# basp1 Brain acid soluble protein 1 homolog in Danio rerio [Q1RM09]

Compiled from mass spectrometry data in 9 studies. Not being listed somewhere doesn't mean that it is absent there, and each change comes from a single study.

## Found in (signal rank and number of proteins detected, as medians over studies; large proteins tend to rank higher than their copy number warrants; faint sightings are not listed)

- retina — no. 24 of 1300 (1 study)
- telencephalon — no. 85 of 700 (1 study)
- tectum and habenula — no. 130 of 720 (1 study)
- eye — no. 360 of 2700 (1 study)
- heart atrium — no. 410 of 830 (1 study)
- atrium — no. 1200 of 5300 (1 study)
- larva — no. 690 of 1300 (3 studies, 310 to 990)
- ventricle — no. 2800 of 5000 (1 study)
- embryo — no. 5300 of 7700 (1 study)

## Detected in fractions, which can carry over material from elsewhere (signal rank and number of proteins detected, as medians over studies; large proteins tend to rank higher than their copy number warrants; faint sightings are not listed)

- retina photoreceptors, outer segments — no. 260 of 1000 (1 study)